IFI44 (Interferon-induced protein 44) in Homo sapiens

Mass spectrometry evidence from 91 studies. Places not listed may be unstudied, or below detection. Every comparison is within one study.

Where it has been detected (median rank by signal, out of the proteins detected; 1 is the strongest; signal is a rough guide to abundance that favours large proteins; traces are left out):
• THP-1 cells (Homo sapiens with Mycobacterium marinum)	no. 1100 of 3100 (1 study)
• heart left ventricle	no. 1500 of 5500 (1 study)
• tumor pericytes	no. 1600 of 5600 (1 study)
• breast tumor	no. 1300 of 3500 (4 studies, 390 to 3500)
• BT40 cells	no. 1500 of 4600 (1 study)
• CD8+ T cells	no. 1200 of 2900 (1 study)
• MCF7-TR cells	no. 1400 of 3100 (1 study)
• ocular surface	no. 1000 of 1600 (1 study)
• pancreatic ductal adenocarcinoma cells	no. 990 of 1400 (1 study)
• pericytes	no. 2300 of 6500 (1 study)
• mesenchymal stem cells	no. 2300 of 6300 (1 study)
• DKFZ-BT40 cells	no. 2200 of 5600 (1 study)
• KURAMOCHI cells	no. 2100 of 5100 (1 study)
• THP-1 macrophages	no. 2000 of 4800 (3 studies, 960 to 3000)
• umbilical vein endothelial cells	no. 2400 of 6500 (1 study)
• pericytes (Homo sapiens with Severe acute respiratory syndrome coronavirus 2)	no. 2500 of 6500 (1 study)
• lymphoblastoid cells	no. 1900 of 3600 (2 studies, 1400 to 2400)
• pericytes (Homo sapiens with Human immunodeficiency virus 1 with Severe acute respiratory syndrome coronavirus 2)	no. 2600 of 6500 (1 study)
• H1944 cells	no. 1700 of 2700 (1 study)
• OCI-Ly1 cells	no. 3200 of 7900 (1 study)
• microglia	no. 3300 of 7200 (1 study)
• macrophages	no. 2400 of 3900 (1 study)
• monocyte-derived macrophages	no. 3000 of 5800 (1 study)
• SCaBER cells	no. 2900 of 5400 (1 study)
• pleura	no. 3000 of 5500 (1 study)
• urothelial tumoroids	no. 2500 of 3800 (1 study)
• fibroblasts	no. 3600 of 7600 (1 study)
• HPNE cells	no. 2900 of 4900 (1 study)
• MDA-MB-468 cells	no. 3500 of 6700 (1 study)
• Calu-3 cells (Homo sapiens with Severe acute respiratory syndrome coronavirus 2)	no. 3800 of 7500 (2 studies, 2900 to 4700)
• HFF-1 cells (Homo sapiens with Human betaherpesvirus 5)	no. 3100 of 5100 (1 study)
• OV231 cells	no. 3800 of 7200 (1 study)
• SW1990 cells	no. 4000 of 7000 (1 study)
• PC-3 cells	no. 4400 of 7900 (2 studies, 2700 to 6100)
• ovarian tumor	no. 4600 of 8100 (2 studies, 4400 to 4800)
• HFFF-TERT fibroblasts (Homo sapiens with human cytomegalovirus)	no. 3900 of 5800 (1 study)
• head and neck squamous cell carcinoma tumor	no. 5100 of 9200 (1 study)
• BT-549 cells	no. 4800 of 7000 (1 study)
• iPSC-derived macrophages	no. 4900 of 7200 (2 studies, 3700 to 6000)
• HT-29 cells	no. 5600 of 9400 (2 studies, 5400 to 5800)
• dermal fibroblasts	no. 5000 of 7500 (2 studies, 4200 to 5800)
• kidney tubular epithelial cells	no. 5600 of 9200 (1 study)
• OV81.2 cells	no. 5000 of 7200 (1 study)
• MDA-MB-231 cells	no. 6200 of 9400 (1 study)
• 1321N1 cells	no. 7500 of 11000 (1 study)

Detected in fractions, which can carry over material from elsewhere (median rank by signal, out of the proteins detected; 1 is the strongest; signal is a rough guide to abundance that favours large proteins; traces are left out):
• fibroblasts, cytosol (Homo sapiens with Murine respirovirus)	no. 1600 of 5900 (1 study)

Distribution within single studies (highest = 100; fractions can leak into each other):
• HCC1187 cells 100, HCC70 cells 76, BT-549 cells 63, HCC1937 cells 57, down to MCF7 cells 20
• HCC38 cells 100, MDA-MB-157 cells 37, MCF7 cells 20, SUM149PT cells 18, down to T47D cells 11
• SK-MEL-3 cells 100, RPMI-7951 cells 37, SK-MEL-1 cells 7, A375 cells 6, down to G-361 cells 3
• CCRF-SB cells 100, COG-LL-356h cells 100, MN-60 cells 25, MOLT-3 cells 16, down to KARPAS-45 cells 1
• KURAMOCHI cells 100, ES-2 cells 23, CaOV3 cells 18

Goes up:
• influenza A virus infection (18 h) vs mock [human A549 cells]: 3.8-fold (n=3)
• wild-type IFN-beta 10x vs mock [human A549 lung epithelial cells carrying an ISG15-promoter Renilla reporter (AIR cells)]: quantified only in WT IFNb 10x (n=3)
• IFN-beta deltaS13 1x vs mock [human A549 lung epithelial cells carrying an ISG15-promoter Renilla reporter (AIR cells)]: quantified only in dS13 IFNb 1x (n=3)
• IFN-beta deltaS13 10x vs mock [human A549 lung epithelial cells carrying an ISG15-promoter Renilla reporter (AIR cells)]: quantified only in dS13 IFNb 10x (n=3)
• IFN-beta deltaS13 vs wild-type IFN-beta, both at 1x dose [human A549 lung epithelial cells carrying an ISG15-promoter Renilla reporter (AIR cells)]: 5.9-fold (n=3)
• TGS1 knockdown vs control shRNA [human acute myeloid leukaemia cells]: 2.1-fold (n=3)
• EBV infection (2 days) vs uninfected [primary B cells isolated from human peripheral blood and cultured]: 3.8-fold (n=3)
• EBV infection (4 days) vs uninfected [primary B cells isolated from human peripheral blood and cultured]: 5.7-fold (n=3)
• EBV infection (7 days) vs uninfected [primary B cells isolated from human peripheral blood and cultured]: 6.5-fold (n=3)
• EBV infection (14 days) vs uninfected [primary B cells isolated from human peripheral blood and cultured]: 8.5-fold (n=3)
• EBV infection (28 days) vs uninfected [primary B cells isolated from human peripheral blood and cultured]: 9-fold (n=3)
• interferon gamma vs untreated [cultured human brain endothelial cells]: 12-fold (n=3)
• ancestral SARS-CoV-2 (3 days) vs UV-inactivated ancestral virus [human Calu-3 lung adenocarcinoma cells]: 4.8-fold (n=3)
• ancestral SARS-CoV-2 (3 days) vs not infected [human Calu-3 lung adenocarcinoma cells]: 5.1-fold (n=3)
• alpha variant SARS-CoV-2 (3 days) vs not infected [human Calu-3 lung adenocarcinoma cells]: 4.9-fold (n=3)
• ancestral SARS-CoV-2 (7 days) vs UV-inactivated ancestral virus [human Calu-3 lung adenocarcinoma cells]: 5.3-fold (n=3); this study has 2 more such comparisons
• 100 U interferon-beta vs vehicle at time point 6 [primary human CD4 T cells]: 11-fold (n=4)
• 1000 U interferon-beta vs vehicle at time point 6 [primary human CD4 T cells]: 11-fold (n=4)
• 100 U interferon-beta vs vehicle at time point 7 [primary human CD4 T cells]: 33-fold (n=4)
• 1000 U interferon-beta vs vehicle at time point 7 [primary human CD4 T cells]: 33-fold (n=4)
• toxic epidermal necrolysis vs healthy skin [pan-cytokeratin-positive keratinocytes laser-microdissected from FFPE skin biopsies of people]: quantified only in TEN (n=5)
• Sendai virus infection vs uninfected [subcellular fractions of human fibroblast cells]: 3.9-fold (n=3)
• Sendai virus (6 h) vs uninfected [human fibroblast cells]: 3.2-fold (n=2)
• Sendai virus (8 h) vs uninfected [human fibroblast cells]: 6.3-fold (n=2)
• IFNα2a vs untreated, in USP18 knockout [human HAP1 cells]: quantified only in KO + IFN (n=3)
• HCMV infection (48 h) vs mock, in wild-type cells [human HFF-1 foreskin fibroblasts]: quantified only in WT HCMV 48h (n=4)
• HCMV infection (48 h) vs mock, in ZAP knockout cells [human HFF-1 foreskin fibroblasts]: quantified only in KO HCMV 48h (n=4)
• HCMV infection (72 h) vs mock, in ZAP knockout cells [human HFF-1 foreskin fibroblasts]: quantified only in KO HCMV 72h (n=4)
• MVA infection (4 h) vs mock-infected [human HFFF-TERT telomerase-immortalised foreskin fibroblasts]: 2.7-fold (n=2)
• MVA infection (8 h) vs mock-infected [human HFFF-TERT telomerase-immortalised foreskin fibroblasts]: 3.1-fold (n=2)
• MVA infection (12 h) vs mock-infected [human HFFF-TERT telomerase-immortalised foreskin fibroblasts]: 2.7-fold (n=2)
• MVA infection (18 h) vs mock-infected [human HFFF-TERT telomerase-immortalised foreskin fibroblasts]: 2.8-fold (n=2); this study has 2 more such comparisons
• interferon gamma vs untreated [cultured human umbilical vein endothelial cells]: 9.8-fold (n=3)
• pro-fibrotic conditions (no bFGF, higher seeding density) vs control (bFGF) [decellularized extracellular matrix deposited by iPSC-derived cardiac fibroblasts]: quantified only in Pro-fibrotic (n=3)
• LPS (6 h) vs unstimulated [human iPSC-derived macrophages (KOLF2 line) differentiated in culture]: 1.7-fold (n=3)
• RNF19B activation vs non-targeting control, both after CTL019 CAR-T cells [human JeKo-1 mantle cell lymphoma cells with CRISPR activation]: 2.6-fold (n=3)
• IFN-γ (24 h) vs no IFN-γ, both with negative control siRNA [human NCI-H1944 lung adenocarcinoma cells]: 1.7-fold (n=3)
• IFN-γ (48 h) vs no IFN-γ, both with negative control siRNA [human NCI-H1944 lung adenocarcinoma cells]: 1.8-fold (n=3)
• IFN-γ (24 h) vs no IFN-γ, both with PTP4A1 siRNA [human NCI-H1944 lung adenocarcinoma cells]: 1.8-fold (n=3)
• IFN-γ (48 h) vs no IFN-γ, both with PTP4A1 siRNA [human NCI-H1944 lung adenocarcinoma cells]: 1.9-fold (n=3)
• HPV8 E7 expression vs empty vector [human N/TERT keratinocytes grown on fibronectin-coated dishes for 96 h]: 2.7-fold (n=6)
• EZH2 inhibitor vs DMSO [human OCI-Ly8 diffuse large B cell lymphoma cells]: 2.2-fold (n=4)
• DOT1L inhibitor plus EZH2 inhibitor vs DMSO [human OCI-Ly8 diffuse large B cell lymphoma cells]: 2.5-fold (n=4)
• PC3 prostate cancer cells vs benign RWPE-1 cells, both in MEM [human PC3 prostate cancer cells vs human RWPE-1 benign prostate epithelial cells]: 4.3-fold (n=3)
• olaparib plus abiraterone (24 h) vs untreated [patient-derived organoids from metastatic prostate cancer (line B110L)]: 1.6-fold (n=2)
• tRNALeu(TAA) transfection vs no tRNA, both with 100 nM camptothecin [human TOV-112D ovarian cancer cells treated with transfection reagent]: 5.1-fold (n=3)
• 32 °C vs 37 °C in non-silencing control cells [human U-2 OS osteosarcoma cells]: quantified only in control 32 °C (n=4)

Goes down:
• 22Rv1 prostate cancer cells vs benign RWPE-1 cells, both in MEM [human 22Rv1 prostate cancer cells vs human RWPE-1 benign prostate epithelial cells]: quantified only in RWPE-1 MEM (n=3)
• osteogenic induction for 14 days vs growth medium (day 0), mock control cells [human ASC/TERT1 adipose-derived mesenchymal stem cells carrying an empty vector]: 3-fold (n=3)
• osteogenic induction for 14 days vs growth medium (day 0), control shRNA cells [human ASC/TERT1 adipose-derived mesenchymal stem cells carrying a control shRNA vector]: 2.7-fold (n=3)
• doxycycline-induced EWSR1-FLI1 knockdown vs untreated [human EW-22 Ewing sarcoma cells with doxycycline-inducible EWSR1-FLI1 shRNA]: 2.2-fold (n=3)
• doxycycline-induced EWSR1-ERG knockdown vs untreated [human EW-3 Ewing sarcoma cells with doxycycline-inducible EWSR1-ERG shRNA]: 3.3-fold (n=3)
• gefitinib-resistant HCC827/GR vs parental HCC827 [human HCC827 lung adenocarcinoma cells]: 6.6-fold (n=3)
• iPSC 201B7 vs parental dermal fibroblasts [human induced pluripotent stem cells 201B7 vs human dermal fibroblasts HDF1388 in culture]: quantified only in Fibroblasts (n=3)
• MALAT1 knockdown vs negative control [human LM3 hepatocellular carcinoma cells]: quantified only in control (n=3)
• LNCaP prostate cancer cells vs benign RWPE-1 cells, both in MEM [human LNCaP prostate cancer cells vs human RWPE-1 benign prostate epithelial cells]: quantified only in RWPE-1 MEM (n=3)
• co-culture with MDA-MB-231 cells (24 h, Transwell) vs culture alone [human MCF7 breast cancer cells]: 1.5-fold (n=3)
• palbociclib (7 days) vs DMSO, in serum-containing medium [human MDA-MB-231 breast cancer cells]: 1.7-fold (n=2)
• palbociclib (7 days) vs DMSO, serum-free medium for the last 24 h [human MDA-MB-231 breast cancer cells]: 2.1-fold (n=3)
• compound T (48 h) vs DMSO [human PC3 cells]: 6.8-fold (n=3)
• diclofenac (6 h) vs untreated [primary human hepatocytes in culture]: 3.4-fold (n=3)
• interleukin-6 plus diclofenac vs interleukin-6 alone (6 h) [primary human hepatocytes in culture]: 3.9-fold (n=3)
• 10 µM TBBPS vs DMSO (4 days) [in vitro differentiated human SGBS adipocytes]: quantified only in DMSO 4 days (n=4)
• MZ1-resistant vs parental [human SUM159 breast cancer cells]: quantified only in parental (n=4)
• GPX1 shRNA knockdown vs non-targeting control shRNA [human T-5H-FC#1 myxoid liposarcoma model cells transduced with lentiviral shRNA, grown as adherent monolayer cultures]: 1.8-fold (n=3)
• CPSF6 knockdown vs non-silencing control, both at 32 °C [human U-2 OS osteosarcoma cells]: quantified only in control 32 °C (n=4)
• TBXT-inhibiting DARPin D4 vs control DARPin E3_5, both with IGFBP3 knockout [human UM-Chor1 chordoma cells expressing Cas9]: 2.3-fold (n=3)
• reconditioning with whole blood vs decellularized [tissue-engineered human veins]: 1.7-fold (n=15)

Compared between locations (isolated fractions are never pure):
• immortalized HCMEC/D3 cells vs primary HBMVEC [Homo sapiens]: 5.8-fold higher (n=3)
• HUVECs vs iPSCs [Homo sapiens]: quantified only in HUVEC (n=3)
• KURAMOCHI vs OVSAHO cells [Homo sapiens]: 4.8-fold higher (n=6)
• KURAMOCHI vs NIHOVCAR3 cells [Homo sapiens]: quantified only in KURAMOCHI (n=6)
• KURAMOCHI vs CAOV3 cells [Homo sapiens]: 5.4-fold higher (n=6)

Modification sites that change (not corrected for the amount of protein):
• K371 GlyGly(K) remnant of ubiquitin and ISG15 conjugation (Q8TCB0): ISG15 knockdown vs control [lipid droplets isolated from oleic acid-treated, Mycobacterium tuberculosis-infected human THP-1 macrophages]: 2.6-fold lower (n=3)